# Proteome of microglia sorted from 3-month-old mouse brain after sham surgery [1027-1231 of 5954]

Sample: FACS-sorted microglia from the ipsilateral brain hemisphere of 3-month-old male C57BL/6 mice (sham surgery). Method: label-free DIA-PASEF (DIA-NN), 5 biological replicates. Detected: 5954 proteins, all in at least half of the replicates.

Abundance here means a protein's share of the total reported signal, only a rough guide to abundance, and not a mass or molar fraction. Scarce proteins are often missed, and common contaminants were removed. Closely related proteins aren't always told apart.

| Rank | Gene | Protein name | Share (ppm) | Detected in |
| --- | --- | --- | --- | --- |
| 1027 | Pgm2 | Phosphopentomutase | 180 | 5/5 |
| 1028 | Hsd17b11 | Estradiol 17-beta-dehydrogenase 11 | 170 | 5/5 |
| 1029 | Nans | N-acetylneuraminate-9-phosphate synthase | 170 | 5/5 |
| 1030 | Gba1 | Lysosomal acid glucosylceramidase | 170 | 5/5 |
| 1031 | Snap23 | Synaptosomal-associated protein 23 | 170 | 5/5 |
| 1032 | Dnaja1 | DnaJ homolog subfamily A member 1 | 170 | 5/5 |
| 1033 | Hsd17b12 | Very-long-chain 3-oxoacyl-CoA reductase | 170 | 5/5 |
| 1034 | Arglu1 | Arginine and glutamate-rich protein 1 | 170 | 5/5 |
| 1035 | Dlat | Dihydrolipoyllysine-residue acetyltransferase component of pyruvate dehydrogenase complex, mitochondrial | 170 | 5/5 |
| 1036 | Lima1 | LIM domain and actin-binding protein 1 | 170 | 5/5 |
| 1037 | Alox5 | Polyunsaturated fatty acid 5-lipoxygenase | 170 | 5/5 |
| 1038 | Crkl | Crk-like protein | 170 | 5/5 |
| 1039 | Btf3 | Transcription factor BTF3 | 170 | 5/5 |
| 1040 | Sugt1 | Protein SGT1 homolog | 170 | 5/5 |
| 1041 | Pcyox1 | Prenylcysteine oxidase 1 | 170 | 5/5 |
| 1042 | Srm | Spermidine synthase | 170 | 5/5 |
| 1043 | Sall1 | Sal-like protein 1 | 170 | 5/5 |
| 1044 | Sephs1 | Selenide, water dikinase 1 | 170 | 5/5 |
| 1045 | Cd2ap | CD2-associated protein | 170 | 5/5 |
| 1046 | Cdc5l | Cell division cycle 5-like protein | 170 | 5/5 |
| 1047 | Rpl4 | Large ribosomal subunit protein uL4 | 170 | 5/5 |
| 1048 | Fh | Fumarate hydratase, mitochondrial | 170 | 5/5 |
| 1049 | Gna13 | Guanine nucleotide-binding protein subunit alpha-13 | 170 | 5/5 |
| 1050 | Chmp3 | Charged multivesicular body protein 3 | 170 | 5/5 |
| 1051 | Emc8 | ER membrane protein complex subunit 8 | 170 | 5/5 |
| 1052 | Wipf1 | WAS/WASL-interacting protein family member 1 | 170 | 5/5 |
| 1053 | Wbp2 | WW domain-binding protein 2 | 170 | 5/5 |
| 1054 | Rcn2 | Reticulocalbin-2 | 170 | 5/5 |
| 1055 | Cacybp | Calcyclin-binding protein | 170 | 5/5 |
| 1056 | Sucla2 | Succinate--CoA ligase [ADP-forming] subunit beta, mitochondrial | 170 | 5/5 |
| 1057 | Map2k1 | Dual specificity mitogen-activated protein kinase kinase 1 | 170 | 5/5 |
| 1058 | Gnpda1 | Glucosamine-6-phosphate deaminase 1 | 170 | 5/5 |
| 1059 | Pon2 | Serum paraoxonase/arylesterase 2 | 170 | 5/5 |
| 1060 | Lgmn | Legumain | 170 | 5/5 |
| 1061 | Sec31a | Protein transport protein Sec31A | 170 | 5/5 |
| 1062 | Eif1ax | Eukaryotic translation initiation factor 1A, X-chromosomal | 170 | 5/5 |
| 1063 | Prrc2c | Protein PRRC2C | 170 | 5/5 |
| 1064 | Snx12 | Sorting nexin-12 | 170 | 5/5 |
| 1065 | Snrpb2 | U2 small nuclear ribonucleoprotein B'' | 170 | 5/5 |
| 1066 | Rpl5 | Large ribosomal subunit protein uL18 | 170 | 5/5 |
| 1067 | Cd81 | CD81 antigen | 170 | 4/5 |
| 1068 | Lamtor3 | Ragulator complex protein LAMTOR3 | 170 | 5/5 |
| 1069 | Psmc2 | 26S proteasome regulatory subunit 7 | 170 | 5/5 |
| 1070 | Polr1d | DNA-directed RNA polymerases I and III subunit RPAC2 | 170 | 4/5 |
| 1071 | Ddt | D-dopachrome decarboxylase | 170 | 5/5 |
| 1072 | Rps23 | Small ribosomal subunit protein uS12 | 160 | 5/5 |
| 1073 | Srp72 | Signal recognition particle subunit SRP72 | 160 | 5/5 |
| 1074 | Ndufa5 | NADH dehydrogenase [ubiquinone] 1 alpha subcomplex subunit 5 | 160 | 5/5 |
| 1075 | Ivd | Isovaleryl-CoA dehydrogenase, mitochondrial | 160 | 5/5 |
| 1076 | Psmb6 | Proteasome subunit beta type-6 | 160 | 5/5 |
| 1077 | Dnajb11 | DnaJ homolog subfamily B member 11 | 160 | 5/5 |
| 1078 | Rbm3 | RNA-binding protein 3 | 160 | 5/5 |
| 1079 | Atp6v1a | V-type proton ATPase catalytic subunit A | 160 | 5/5 |
| 1080 | Bag1 | BAG family molecular chaperone regulator 1 | 160 | 5/5 |
| 1081 | Smarce1 | SWI/SNF-related matrix-associated actin-dependent regulator of chromatin subfamily E member 1 | 160 | 5/5 |
| 1082 | Dtd1 | D-aminoacyl-tRNA deacylase 1 | 160 | 5/5 |
| 1083 | Nnt | NAD(P) transhydrogenase, mitochondrial | 160 | 5/5 |
| 1084 | Apoe | Apolipoprotein E | 160 | 5/5 |
| 1085 | Hnrnpll | Heterogeneous nuclear ribonucleoprotein L-like | 160 | 5/5 |
| 1086 | Srsf10 | Serine/arginine-rich splicing factor 10 | 160 | 5/5 |
| 1087 | Prpf8 | Pre-mRNA-processing-splicing factor 8 | 160 | 5/5 |
| 1088 | Gabpa | GA-binding protein alpha chain | 160 | 5/5 |
| 1089 | Tfeb | Transcription factor EB | 160 | 5/5 |
| 1090 | Reep5 | Receptor expression-enhancing protein 5 | 160 | 5/5 |
| 1091 | Ctsc | Dipeptidyl peptidase 1 | 160 | 5/5 |
| 1092 | Cops4 | COP9 signalosome complex subunit 4 | 160 | 5/5 |
| 1093 | Aldh4a1 | Delta-1-pyrroline-5-carboxylate dehydrogenase, mitochondrial | 160 | 5/5 |
| 1094 | Atxn10 | Ataxin-10 | 160 | 5/5 |
| 1095 | Ykt6 | Synaptobrevin homolog YKT6 | 160 | 5/5 |
| 1096 | Immt | MICOS complex subunit Mic60 | 160 | 5/5 |
| 1097 | Rpl19 | Large ribosomal subunit protein eL19 | 160 | 5/5 |
| 1098 | Abca9 | ATP-binding cassette sub-family A member 9 | 160 | 5/5 |
| 1099 | Psmc6 | 26S proteasome regulatory subunit 10B | 160 | 5/5 |
| 1100 | Abracl | Costars family protein ABRACL | 160 | 5/5 |
| 1101 | Ndufv1 | NADH dehydrogenase [ubiquinone] flavoprotein 1, mitochondrial | 160 | 5/5 |
| 1102 | Gatm | Glycine amidinotransferase, mitochondrial | 160 | 5/5 |
| 1103 | Igbp1 | Immunoglobulin-binding protein 1 | 160 | 5/5 |
| 1104 | Htra2 | Serine protease HTRA2, mitochondrial | 160 | 5/5 |
| 1105 | Trappc3 | Trafficking protein particle complex subunit 3 | 160 | 5/5 |
| 1106 | Eci2 | Enoyl-CoA delta isomerase 2 | 160 | 5/5 |
| 1107 | Stx12 | Syntaxin-12 | 160 | 5/5 |
| 1108 | Anxa4 | Annexin A4 | 160 | 5/5 |
| 1109 | Flnb | Filamin-B | 160 | 5/5 |
| 1110 | Gpx4 | Phospholipid hydroperoxide glutathione peroxidase GPX4 | 160 | 5/5 |
| 1111 | P4ha1 | Prolyl 4-hydroxylase subunit alpha-1 | 160 | 5/5 |
| 1112 | Bphl | Serine hydrolase BPHL | 160 | 5/5 |
| 1113 | Hal | Histidine ammonia-lyase | 160 | 5/5 |
| 1114 | Hspa13 | Heat shock 70 kDa protein 13 | 160 | 5/5 |
| 1115 | Ik | Protein Red | 160 | 5/5 |
| 1116 | Rac2 | Ras-related C3 botulinum toxin substrate 2 | 160 | 5/5 |
| 1117 | Tial1 | Nucleolysin TIAR | 160 | 5/5 |
| 1118 | Uso1 | General vesicular transport factor p115 | 160 | 5/5 |
| 1119 | Tmod3 | Tropomodulin-3 | 160 | 5/5 |
| 1120 | Cops8 | COP9 signalosome complex subunit 8 | 160 | 5/5 |
| 1121 | Vav1 | Proto-oncogene vav | 160 | 5/5 |
| 1122 | Irag2 | Inositol 1,4,5-triphosphate receptor associated 2 | 160 | 5/5 |
| 1123 | Eif3i | Eukaryotic translation initiation factor 3 subunit I | 160 | 5/5 |
| 1124 | Tcerg1 | Transcription elongation regulator 1 | 160 | 5/5 |
| 1125 | Smarca2 | SWI/SNF-related matrix-associated actin-dependent regulator of chromatin subfamily A member 2 | 160 | 5/5 |
| 1126 | Cmas | N-acylneuraminate cytidylyltransferase | 160 | 5/5 |
| 1127 | F11r | Junctional adhesion molecule A | 160 | 5/5 |
| 1128 | Cpne3 | Copine-3 | 160 | 5/5 |
| 1129 | Kif5b | Kinesin-1 heavy chain | 160 | 5/5 |
| 1130 | Lsm8 | U6 snRNA-associated Sm-like protein LSm8 | 160 | 5/5 |
| 1131 | Ppp1r21 | Protein phosphatase 1 regulatory subunit 21 | 160 | 5/5 |
| 1132 | Nsf | Vesicle-fusing ATPase | 160 | 5/5 |
| 1133 | Rbm12 | RNA-binding protein 12 | 160 | 5/5 |
| 1134 | Hpgd | 15-hydroxyprostaglandin dehydrogenase [NAD(+)] | 160 | 5/5 |
| 1135 | Tmed2 | Transmembrane emp24 domain-containing protein 2 | 160 | 5/5 |
| 1136 | Golm1 | Golgi membrane protein 1 | 160 | 5/5 |
| 1137 | S100a6 | Protein S100-A6 | 160 | 5/5 |
| 1138 | Ndufb4 | NADH dehydrogenase [ubiquinone] 1 beta subcomplex subunit 4 | 160 | 5/5 |
| 1139 | Lbr | Delta(14)-sterol reductase LBR | 150 | 5/5 |
| 1140 | Lamtor4 | Ragulator complex protein LAMTOR4 | 150 | 4/5 |
| 1141 | Snd1 | Staphylococcal nuclease domain-containing protein 1 | 150 | 5/5 |
| 1142 | H1-1 | Histone H1.1 | 150 | 5/5 |
| 1143 | Grcc10 | Protein C10 | 150 | 5/5 |
| 1144 | Fnbp1 | Formin-binding protein 1 | 150 | 5/5 |
| 1145 | Ndufb6 | NADH dehydrogenase [ubiquinone] 1 beta subcomplex subunit 6 | 150 | 5/5 |
| 1146 | Arl1 | ADP-ribosylation factor-like protein 1 | 150 | 5/5 |
| 1147 | Nolc1 | Nucleolar and coiled-body phosphoprotein 1 | 150 | 5/5 |
| 1148 | Cct7 | T-complex protein 1 subunit eta | 150 | 5/5 |
| 1149 | Ppa1 | Inorganic pyrophosphatase | 150 | 5/5 |
| 1150 | Snrnp200 | U5 small nuclear ribonucleoprotein 200 kDa helicase | 150 | 5/5 |
| 1151 | Psmd9 | 26S proteasome non-ATPase regulatory subunit 9 | 150 | 5/5 |
| 1152 | Smarca5 | SWI/SNF-related matrix-associated actin-dependent regulator of chromatin subfamily A member 5 | 150 | 5/5 |
| 1153 | Prkcb | Protein kinase C beta type | 150 | 5/5 |
| 1154 | Rab4b | Ras-related protein Rab-4B | 150 | 5/5 |
| 1155 | Rpl8 | Large ribosomal subunit protein uL2 | 150 | 5/5 |
| 1156 | Bcas2 | Pre-mRNA-splicing factor SPF27 | 150 | 5/5 |
| 1157 | Emc7 | Endoplasmic reticulum membrane protein complex subunit 7 | 150 | 5/5 |
| 1158 | Macf1 | Microtubule-actin cross-linking factor 1, isoforms 1/2/3/4 | 150 | 5/5 |
| 1159 | Mien1 | Migration and invasion enhancer 1 | 150 | 5/5 |
| 1160 | Copb2 | Coatomer subunit beta' | 150 | 5/5 |
| 1161 | Mrpl12 | Large ribosomal subunit protein bL12m | 150 | 5/5 |
| 1162 | Gtf2i | General transcription factor II-I | 150 | 5/5 |
| 1163 | Ilkap | Integrin-linked kinase-associated serine/threonine phosphatase 2C | 150 | 5/5 |
| 1164 | Wnk1 | Serine/threonine-protein kinase WNK1 | 150 | 5/5 |
| 1165 | Aprt | Adenine phosphoribosyltransferase | 150 | 5/5 |
| 1166 | Commd7 | COMM domain-containing protein 7 | 150 | 5/5 |
| 1167 | Arhgap45 | Rho GTPase-activating protein 45 | 150 | 5/5 |
| 1168 | Tecr | Very-long-chain enoyl-CoA reductase | 150 | 5/5 |
| 1169 | Vars1 | Valine--tRNA ligase | 150 | 5/5 |
| 1170 | Gatd1 | Glutamine amidotransferase-like class 1 domain-containing protein 1 | 150 | 5/5 |
| 1171 | Vat1 | Synaptic vesicle membrane protein VAT-1 homolog | 150 | 5/5 |
| 1172 | Tfe3 | Transcription factor E3 | 150 | 5/5 |
| 1173 | Nmral1 | NmrA-like family domain-containing protein 1 | 150 | 5/5 |
| 1174 | Hpgds | Hematopoietic prostaglandin D synthase | 150 | 5/5 |
| 1175 | Mtap | S-methyl-5'-thioadenosine phosphorylase | 150 | 5/5 |
| 1176 | Isy1 | Pre-mRNA-splicing factor ISY1 homolog | 150 | 5/5 |
| 1177 | Hpcal1 | Hippocalcin-like protein 1 | 150 | 5/5 |
| 1178 | Eif3b | Eukaryotic translation initiation factor 3 subunit B | 150 | 5/5 |
| 1179 | Q3TQI7 | Splicing factor C9orf78 homolog | 150 | 5/5 |
| 1180 | Ssrp1 | FACT complex subunit SSRP1 | 150 | 5/5 |
| 1181 | Crk | Adapter molecule crk | 150 | 5/5 |
| 1182 | Rpl15 | Large ribosomal subunit protein eL15 | 150 | 5/5 |
| 1183 | Abhd14b | Putative protein-lysine deacylase ABHD14B | 150 | 5/5 |
| 1184 | Sgpl1 | Sphingosine-1-phosphate lyase 1 | 150 | 5/5 |
| 1185 | G6pdx | Glucose-6-phosphate 1-dehydrogenase X | 150 | 5/5 |
| 1186 | Eml5 | Echinoderm microtubule-associated protein-like 5 | 150 | 3/5 |
| 1187 | Srgap2 | SLIT-ROBO Rho GTPase-activating protein 2 | 150 | 5/5 |
| 1188 | Plbd1 | Phospholipase B-like 1 | 150 | 5/5 |
| 1189 | Csk | Tyrosine-protein kinase CSK | 150 | 5/5 |
| 1190 | Lipa | Lysosomal acid lipase/cholesteryl ester hydrolase | 150 | 5/5 |
| 1191 | Itga6 | Integrin alpha-6 | 150 | 5/5 |
| 1192 | Rps5 | Small ribosomal subunit protein uS7 | 150 | 5/5 |
| 1193 | Rnpep | Aminopeptidase B | 150 | 5/5 |
| 1194 | Glb1 | Beta-galactosidase | 150 | 5/5 |
| 1195 | Fcgr3 | Low affinity immunoglobulin gamma Fc region receptor III | 150 | 4/5 |
| 1196 | Eif2s2 | Eukaryotic translation initiation factor 2 subunit 2 | 150 | 5/5 |
| 1197 | Numb | Protein numb homolog | 150 | 5/5 |
| 1198 | Coro1b | Coronin-1B | 150 | 5/5 |
| 1199 | Diablo | Diablo IAP-binding mitochondrial protein | 150 | 5/5 |
| 1200 | Glyr1 | Cytokine-like nuclear factor N-PAC | 150 | 5/5 |
| 1201 | Ppih | Peptidyl-prolyl cis-trans isomerase H | 150 | 5/5 |
| 1202 | Npc1 | NPC intracellular cholesterol transporter 1 | 150 | 5/5 |
| 1203 | Plekhf2 | Pleckstrin homology domain-containing family F member 2 | 150 | 4/5 |
| 1204 | Dhrs1 | Dehydrogenase/reductase SDR family member 1 | 150 | 5/5 |
| 1205 | Tacc1 | Transforming acidic coiled-coil-containing protein 1 | 150 | 5/5 |
| 1206 | Sart1 | U4/U6.U5 tri-snRNP-associated protein 1 | 150 | 5/5 |
| 1207 | Cops2 | COP9 signalosome complex subunit 2 | 140 | 5/5 |
| 1208 | Ddx3x | ATP-dependent RNA helicase DDX3X | 140 | 5/5 |
| 1209 | Ech1 | Delta(3,5)-Delta(2,4)-dienoyl-CoA isomerase, mitochondrial | 140 | 5/5 |
| 1210 | Apmap | Adipocyte plasma membrane-associated protein | 140 | 5/5 |
| 1211 | Tbca | Tubulin-specific chaperone A | 140 | 5/5 |
| 1212 | Spcs2 | Signal peptidase complex subunit 2 | 140 | 5/5 |
| 1213 | Ogdh | 2-oxoglutarate dehydrogenase complex component E1 | 140 | 5/5 |
| 1214 | Steep1 | STING ER exit protein | 140 | 5/5 |
| 1215 | Dhx15 | ATP-dependent RNA helicase DHX15 | 140 | 5/5 |
| 1216 | Tmco1 | Calcium load-activated calcium channel | 140 | 5/5 |
| 1217 | Luc7l3 | Luc7-like protein 3 | 140 | 5/5 |
| 1218 | Snrpd1 | Small nuclear ribonucleoprotein Sm D1 | 140 | 5/5 |
| 1219 | Chmp1a | Charged multivesicular body protein 1a | 140 | 5/5 |
| 1220 | Lpcat3 | Lysophospholipid acyltransferase 5 | 140 | 5/5 |
| 1221 | Rbm42 | RNA-binding protein 42 | 140 | 5/5 |
| 1222 | Rab27a | Ras-related protein Rab-27A | 140 | 5/5 |
| 1223 | Nup62 | Nuclear pore glycoprotein p62 | 140 | 5/5 |
| 1224 | Ubqln2 | Ubiquilin-2 | 140 | 5/5 |
| 1225 | Rab3il1 | Guanine nucleotide exchange factor for Rab-3A | 140 | 5/5 |
| 1226 | Lcp2 | Lymphocyte cytosolic protein 2 | 140 | 5/5 |
| 1227 | Arfgap1 | ADP-ribosylation factor GTPase-activating protein 1 | 140 | 5/5 |
| 1228 | Scaf11 | SR-related CTD-associated factor 11 | 140 | 5/5 |
| 1229 | Glg1 | Golgi apparatus protein 1 | 140 | 5/5 |
| 1230 | Ranbp1 | Ran-specific GTPase-activating protein | 140 | 5/5 |
| 1231 | Lrp1 | Prolow-density lipoprotein receptor-related protein 1 | 140 | 5/5 |